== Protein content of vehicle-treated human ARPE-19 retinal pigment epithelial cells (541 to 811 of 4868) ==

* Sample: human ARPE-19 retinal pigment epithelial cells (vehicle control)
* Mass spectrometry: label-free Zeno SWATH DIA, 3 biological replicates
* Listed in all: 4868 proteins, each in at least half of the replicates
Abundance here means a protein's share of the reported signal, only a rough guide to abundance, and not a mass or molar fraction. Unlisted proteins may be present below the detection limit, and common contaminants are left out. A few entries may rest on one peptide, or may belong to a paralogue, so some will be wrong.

SUGT1 (Protein SGT1 homolog): 0.029%; TUBB3 (Tubulin beta-3 chain): 0.029%; CYCS (Cytochrome c): 0.028%; PSME2 (Proteasome activator complex subunit 2): 0.028%; ATP6V1A (V-type proton ATPase catalytic subunit A): 0.028%; MYDGF (Myeloid-derived growth factor): 0.028%; VPS35 (Vacuolar protein sorting-associated protein 35): 0.028%; NIBAN2 (Protein Niban 2): 0.028%; LMNB2 (Lamin-B2): 0.028%; EIF2S3B (Eukaryotic translation initiation factor 2 subunit 3B): 0.028%; ESD (S-formylglutathione hydrolase): 0.028%; CDC37 (Hsp90 co-chaperone Cdc37): 0.028%; ILK (Scaffold protein ILK): 0.028%; SRSF7 (Serine/arginine-rich splicing factor 7): 0.028%; EHD1 (EH domain-containing protein 1): 0.028%; HNRNPCL1 (Heterogeneous nuclear ribonucleoprotein C-like 1): 0.028%; FUBP1 (Far upstream element-binding protein 1): 0.028%; COPB1 (Coatomer subunit beta): 0.028%; RTN3 (Reticulon-3): 0.027%; DEK (Protein DEK): 0.027%; EIF2S1 (Eukaryotic translation initiation factor 2 subunit 1): 0.027%; P0C7M2: 0.027%; IPO5 (Importin-5): 0.027%; CAVIN1 (Caveolae-associated protein 1): 0.027%; IMPDH2 (Inosine-5'-monophosphate dehydrogenase 2): 0.027%; HNRNPF (Heterogeneous nuclear ribonucleoprotein F): 0.027%; PSMC4 (26S proteasome regulatory subunit 6B): 0.027%; U2AF2 (Splicing factor U2AF 65 kDa subunit): 0.027%; TXNL1 (Thioredoxin-like protein 1): 0.027%; PABPC3 (Polyadenylate-binding protein 3): 0.027%.
MAPK1 (Mitogen-activated protein kinase 1): 0.027%; PPP1CC (Serine/threonine-protein phosphatase PP1-gamma catalytic subunit): 0.027%; TMED10 (Transmembrane emp24 domain-containing protein 10): 0.027%; SNX3 (Sorting nexin-3): 0.027%; PLOD1 (Procollagen-lysine,2-oxoglutarate 5-dioxygenase 1): 0.027%; ERO1A (ERO1-like protein alpha): 0.027%; GLB1 (Beta-galactosidase): 0.027%; SERBP1 (SERPINE1 mRNA-binding protein 1): 0.027%; SNU13 (NHP2-like protein 1): 0.027%; HEXB (Beta-hexosaminidase subunit beta): 0.026%; AK4 (Adenylate kinase 4, mitochondrial): 0.026%; SMS (Spermine synthase): 0.026%; H2AC21 (Histone H2A type 2-B): 0.026%; RAD23A (UV excision repair protein RAD23 homolog A): 0.026%; LCP1 (Plastin-2): 0.026%; SNRPD1 (Small nuclear ribonucleoprotein Sm D1): 0.026%; PARVA (Alpha-parvin): 0.026%; GOT2 (Aspartate aminotransferase, mitochondrial): 0.026%; FGF2 (Fibroblast growth factor 2): 0.026%; PSMB7 (Proteasome subunit beta type-7): 0.026%; AP2M1 (AP-2 complex subunit mu): 0.026%; ESYT1 (Extended synaptotagmin-1): 0.026%; RPN2 (Dolichyl-diphosphooligosaccharide--protein glycosyltransferase subunit 2): 0.026%; TAF15 (TATA-binding protein-associated factor 2N): 0.026%; BAX (Apoptosis regulator BAX): 0.026%; RPS6KA4 (Ribosomal protein S6 kinase alpha-4): 0.026%; GNB2 (Guanine nucleotide-binding protein G(I)/G(S)/G(T) subunit beta-2): 0.026%; SH3BGRL (Adapter SH3BGRL): 0.026%; DLST (Dihydrolipoyllysine-residue succinyltransferase component of 2-oxoglutarate dehydrogenase complex, mitochondrial): 0.026%; PRPF19 (Pre-mRNA-processing factor 19): 0.026%.
GARS1 (Glycine--tRNA ligase): 0.026%; NPC2 (NPC intracellular cholesterol transporter 2): 0.026%; EPRS1 (Bifunctional glutamate/proline--tRNA ligase): 0.026%; BCAT1 (Branched-chain-amino-acid aminotransferase, cytosolic): 0.026%; FKBP2 (Peptidyl-prolyl cis-trans isomerase FKBP2): 0.026%; PAICS (Bifunctional phosphoribosylaminoimidazole carboxylase/phosphoribosylaminoimidazole succinocarboxamide synthetase): 0.026%; YWHAH (14-3-3 protein eta): 0.025%; STT3B (Dolichyl-diphosphooligosaccharide--protein glycosyltransferase subunit STT3B): 0.025%; DDX3X (ATP-dependent RNA helicase DDX3X): 0.025%; TFG (Protein TFG): 0.025%; GNA11 (Guanine nucleotide-binding protein subunit alpha-11): 0.025%; CAPN1 (Calpain-1 catalytic subunit): 0.025%; RANBP1 (Ran-specific GTPase-activating protein): 0.025%; RSL1D1 (Ribosomal L1 domain-containing protein 1): 0.025%; LGALS3 (Galectin-3): 0.025%; SCARB2 (Lysosome membrane protein 2): 0.025%; ATP5PD (ATP synthase peripheral stalk subunit d, mitochondrial): 0.025%; TPD52L2 (Tumor protein D54): 0.025%; VAPA (Vesicle-associated membrane protein-associated protein A): 0.025%; TNPO1 (Transportin-1): 0.025%; RPS24 (Small ribosomal subunit protein eS24): 0.025%; USP5 (Ubiquitin carboxyl-terminal hydrolase 5): 0.025%; AARS1 (Alanine--tRNA ligase, cytoplasmic): 0.025%; CAND1 (Cullin-associated NEDD8-dissociated protein 1): 0.025%; HDLBP (Vigilin): 0.025%; APEX1 (DNA repair nuclease/redox regulator APEX1): 0.025%; SERPINB6 (Serpin B6): 0.025%; ECHS1 (Enoyl-CoA hydratase, mitochondrial): 0.025%; PSMA5 (Proteasome subunit alpha type-5): 0.025%; PSMC3 (26S proteasome regulatory subunit 6A): 0.024%.
MAP1B (Microtubule-associated protein 1B): 0.024%; UBE2L3 (Ubiquitin-conjugating enzyme E2 L3): 0.024%; TMPO (Lamina-associated polypeptide 2, isoforms beta/gamma): 0.024%; GLS (Glutaminase kidney isoform, mitochondrial): 0.024%; LRRC47 (Leucine-rich repeat-containing protein 47): 0.024%; NUDT21 (Cleavage and polyadenylation specificity factor subunit 5): 0.024%; GET3 (ATPase GET3): 0.024%; S100A11 (Protein S100-A11): 0.024%; RAB6A (Ras-related protein Rab-6A): 0.024%; BAZ2A (Bromodomain adjacent to zinc finger domain protein 2A): 0.024%; PSMD13 (26S proteasome non-ATPase regulatory subunit 13): 0.024%; TRIM28 (Transcription intermediary factor 1-beta): 0.024%; RSU1 (Ras suppressor protein 1): 0.024%; P4HA1 (Prolyl 4-hydroxylase subunit alpha-1): 0.024%; NAXE (NAD(P)H-hydrate epimerase): 0.024%; KRAS (GTPase KRas): 0.024%; IDH1 (Isocitrate dehydrogenase [NADP] cytoplasmic): 0.024%; COPB2 (Coatomer subunit beta'): 0.024%; PTPN1 (Tyrosine-protein phosphatase non-receptor type 1): 0.024%; TRA2B (Transformer-2 protein homolog beta): 0.024%; BZW1 (eIF5-mimic protein 2): 0.024%; GNPNAT1 (Glucosamine 6-phosphate N-acetyltransferase): 0.023%; DDAH1 (N(G),N(G)-dimethylarginine dimethylaminohydrolase 1): 0.023%; ACOT7 (Cytosolic acyl coenzyme A thioester hydrolase): 0.023%; CPNE2 (Copine-2): 0.023%; HM13 (Signal peptide peptidase): 0.023%; AP1B1 (AP-1 complex subunit beta-1): 0.023%; HADHA (Trifunctional enzyme subunit alpha, mitochondrial): 0.023%; GLRX3 (Glutaredoxin-3): 0.023%; TP53I3 (Quinone oxidoreductase PIG3): 0.023%.
AKAP13 (A-kinase anchor protein 13): 0.023%; CPSF3 (Cleavage and polyadenylation specificity factor subunit 3): 0.023%; LIMS1 (LIM and senescent cell antigen-like-containing domain protein 1): 0.023%; LMAN1 (Protein ERGIC-53): 0.023%; RTCB (RNA-splicing ligase RtcB homolog): 0.023%; GSTM3 (Glutathione S-transferase Mu 3): 0.023%; EIF4B (Eukaryotic translation initiation factor 4B): 0.023%; SNRPB (Small nuclear ribonucleoprotein-associated proteins B and B'): 0.023%; PRPS1L1 (Ribose-phosphate pyrophosphokinase 3): 0.022%; CIAPIN1 (Anamorsin): 0.022%; ATP5ME (ATP synthase F(0) complex subunit e, mitochondrial): 0.022%; PSMD2 (26S proteasome non-ATPase regulatory subunit 2): 0.022%; MGST1 (Microsomal glutathione S-transferase 1): 0.022%; ELAVL1 (ELAV-like protein 1): 0.022%; BCAP31 (B-cell receptor-associated protein 31): 0.022%; SRSF2 (Serine/arginine-rich splicing factor 2): 0.022%; HADHB (Trifunctional enzyme subunit beta, mitochondrial): 0.022%; SEC61B (Protein transport protein Sec61 subunit beta): 0.022%; SRM (Spermidine synthase): 0.022%; CRKL (Crk-like protein): 0.022%; PGLS (6-phosphogluconolactonase): 0.022%; PLS1 (Plastin-1): 0.022%; ELOC (Elongin-C): 0.022%; PSMD1 (26S proteasome non-ATPase regulatory subunit 1): 0.022%; CNDP2 (Cytosolic non-specific dipeptidase): 0.022%; VPS26A (Vacuolar protein sorting-associated protein 26A): 0.022%; PAPOLB (Poly(A) polymerase beta): 0.022%; TRIOBP (TRIO and F-actin-binding protein): 0.022%; PSMC5 (26S proteasome regulatory subunit 8): 0.022%; HSPA4 (Heat shock 70 kDa protein 4): 0.022%.
SSR4 (Translocon-associated protein subunit delta): 0.022%; RPL36AL (Ribosomal protein eL42-like): 0.022%; TXNDC12 (Thioredoxin domain-containing protein 12): 0.022%; SNRPA (U1 small nuclear ribonucleoprotein A): 0.022%; HACD3 (Very-long-chain (3R)-3-hydroxyacyl-CoA dehydratase 3): 0.022%; ERGIC1 (Endoplasmic reticulum-Golgi intermediate compartment protein 1): 0.022%; GMPS (GMP synthase [glutamine-hydrolyzing]): 0.022%; EIF2AK2 (Interferon-induced, double-stranded RNA-activated protein kinase): 0.022%; NARS1 (Asparagine--tRNA ligase, cytoplasmic): 0.022%; HNRNPAB (Heterogeneous nuclear ribonucleoprotein A/B): 0.022%; RPL38 (Large ribosomal subunit protein eL38): 0.022%; FABP5 (Fatty acid-binding protein 5): 0.022%; MAP1A (Microtubule-associated protein 1A): 0.022%; EIF4E (Eukaryotic translation initiation factor 4E): 0.021%; ANXA11 (Annexin A11): 0.021%; ATP5F1D (ATP synthase F(1) complex subunit delta, mitochondrial): 0.021%; PRPF8 (Pre-mRNA-processing-splicing factor 8): 0.021%; ACP1 (Low molecular weight phosphotyrosine protein phosphatase): 0.021%; COX6C (Cytochrome c oxidase subunit 6C): 0.021%; PRDX4 (Peroxiredoxin-4): 0.021%; MYOF (Myoferlin): 0.021%; PCBD1 (Pterin-4-alpha-carbinolamine dehydratase): 0.021%; AK2 (Adenylate kinase 2, mitochondrial): 0.021%; AK1 (Adenylate kinase isoenzyme 1): 0.021%; PSMB2 (Proteasome subunit beta type-2): 0.021%; KHSRP (Far upstream element-binding protein 2): 0.021%; TARS1 (Threonine--tRNA ligase 1, cytoplasmic): 0.021%; HNRNPUL2 (Heterogeneous nuclear ribonucleoprotein U-like protein 2): 0.021%; XPO7 (Exportin-7): 0.021%; FEN1 (Flap endonuclease 1): 0.021%.
RAB13 (Ras-related protein Rab-13): 0.021%; GBE1 (1,4-alpha-glucan-branching enzyme): 0.021%; UGDH (UDP-glucose 6-dehydrogenase): 0.021%; BLVRA (Biliverdin reductase A): 0.021%; NAMPT (Nicotinamide phosphoribosyltransferase): 0.021%; DAZAP1 (DAZ-associated protein 1): 0.021%; GBA1 (Lysosomal acid glucosylceramidase): 0.021%; TXNRD1 (Thioredoxin reductase 1, cytoplasmic): 0.021%; ARCN1 (Coatomer subunit delta): 0.021%; AP2A1 (AP-2 complex subunit alpha-1): 0.021%; FN3K (Fructosamine-3-kinase): 0.021%; SARNP (SAP domain-containing ribonucleoprotein): 0.021%; SHMT2 (Serine hydroxymethyltransferase, mitochondrial): 0.021%; MAPRE1 (Microtubule-associated protein RP/EB family member 1): 0.02%; ALDH7A1 (Alpha-aminoadipic semialdehyde dehydrogenase): 0.02%; RBP1 (Retinol-binding protein 1): 0.02%; NCEH1 (Neutral cholesterol ester hydrolase 1): 0.02%; ETFA (Electron transfer flavoprotein subunit alpha, mitochondrial): 0.02%; IARS1 (Isoleucine--tRNA ligase, cytoplasmic): 0.02%; PSMD3 (26S proteasome non-ATPase regulatory subunit 3): 0.02%; EFTUD2 (116 kDa U5 small nuclear ribonucleoprotein component): 0.02%; RUVBL1 (RuvB-like 1): 0.02%; CAV1 (Caveolin-1): 0.02%; CAPZA2 (F-actin-capping protein subunit alpha-2): 0.02%; RAB32 (Ras-related protein Rab-32): 0.02%; PRKAR1A (cAMP-dependent protein kinase type I-alpha regulatory subunit): 0.02%; U2AF1 (Splicing factor U2AF 35 kDa subunit): 0.02%; LRPPRC (Leucine-rich PPR motif-containing protein, mitochondrial): 0.02%; JUP (Junction plakoglobin): 0.02%; DYNLRB1 (Dynein light chain roadblock-type 1): 0.02%.
EIF4G1 (Eukaryotic translation initiation factor 4 gamma 1): 0.02%; EIF3F (Eukaryotic translation initiation factor 3 subunit F): 0.02%; RRBP1 (Ribosome-binding protein 1): 0.02%; ATP5F1C (ATP synthase F(1) complex subunit gamma, mitochondrial): 0.02%; METTL3 (N(6)-adenosine-methyltransferase catalytic subunit METTL3): 0.02%; ALDH9A1 (4-trimethylaminobutyraldehyde dehydrogenase): 0.02%; GRHPR (Glyoxylate reductase/hydroxypyruvate reductase): 0.02%; SEC22B (Vesicle-trafficking protein SEC22b): 0.02%; ANXA7 (Annexin A7): 0.02%; UGP2 (UTP--glucose-1-phosphate uridylyltransferase): 0.02%; VDAC3 (Non-selective voltage-gated ion channel VDAC3): 0.02%; MCTS1 (Malignant T-cell-amplified sequence 1): 0.02%; RALYL (RNA-binding Raly-like protein): 0.02%, seen in 2 of 3; RAP1B (Ras-related protein Rap-1b): 0.02%; ACTR1A (Alpha-centractin): 0.02%; EGFR (Epidermal growth factor receptor): 0.019%; ARPC1A (Actin-related protein 2/3 complex subunit 1A): 0.019%; ABRAXAS2 (BRISC complex subunit Abraxas 2): 0.019%; RPS10P5 (Putative ribosomal protein eS10-like): 0.019%; GSTM5 (Glutathione S-transferase Mu 5): 0.019%; YTHDC2 (3'-5' RNA helicase YTHDC2): 0.019%; TWF1 (Twinfilin-1): 0.019%; KARS1 (Lysine--tRNA ligase): 0.019%; NUDC (Nuclear migration protein nudC): 0.019%; SRP14 (Signal recognition particle 14 kDa protein): 0.019%; DNAJB1 (DnaJ homolog subfamily B member 1): 0.019%; TMA7 (Translation machinery-associated protein 7): 0.019%; FDXR (NADPH:adrenodoxin oxidoreductase, mitochondrial): 0.019%; DBN1 (Drebrin): 0.019%; PEPD (Xaa-Pro dipeptidase): 0.019%.
DDB1 (DNA damage-binding protein 1): 0.019%; ALDOC (Fructose-bisphosphate aldolase C): 0.019%; PFN2 (Profilin-2): 0.019%; ELOB (Elongin-B): 0.019%; RNPEP (Aminopeptidase B): 0.019%; PDLIM4 (PDZ and LIM domain protein 4): 0.019%; USP14 (Ubiquitin carboxyl-terminal hydrolase 14): 0.019%; RARS1 (Arginine--tRNA ligase, cytoplasmic): 0.019%; PSMD5 (26S proteasome non-ATPase regulatory subunit 5): 0.019%; PCMT1 (Protein-L-isoaspartate(D-aspartate) O-methyltransferase): 0.019%; RPS27 (Small ribosomal subunit protein eS27): 0.019%; PLP2 (Proteolipid protein 2): 0.019%; UBE2NL (Putative ubiquitin-conjugating enzyme E2 N-like): 0.019%; UGGT1 (UDP-glucose:glycoprotein glucosyltransferase 1): 0.019%; SNRNP70 (U1 small nuclear ribonucleoprotein 70 kDa): 0.019%; PFDN6 (Prefoldin subunit 6): 0.019%; RAB6B (Ras-related protein Rab-6B): 0.019%; SNRPD2 (Small nuclear ribonucleoprotein Sm D2): 0.018%; EIF3A (Eukaryotic translation initiation factor 3 subunit A): 0.018%; DDX6 (Probable ATP-dependent RNA helicase DDX6): 0.018%; PLIN3 (Perilipin-3): 0.018%; CSNK2B (Casein kinase II subunit beta): 0.018%; OTUB1 (Ubiquitin thioesterase OTUB1): 0.018%; NUP98 (Nuclear pore complex protein Nup98-Nup96): 0.018%; MPDU1 (Mannose-P-dolichol utilization defect 1 protein): 0.018%; RECQL (ATP-dependent DNA helicase Q1): 0.018%; PTPA (Serine/threonine-protein phosphatase 2A activator): 0.018%; NUP155 (Nuclear pore complex protein Nup155): 0.018%; GNAI1 (Guanine nucleotide-binding protein G(i) subunit alpha-1): 0.018%; RNF123 (E3 ubiquitin-protein ligase RNF123): 0.018%.
DTYMK (Thymidylate kinase): 0.018%.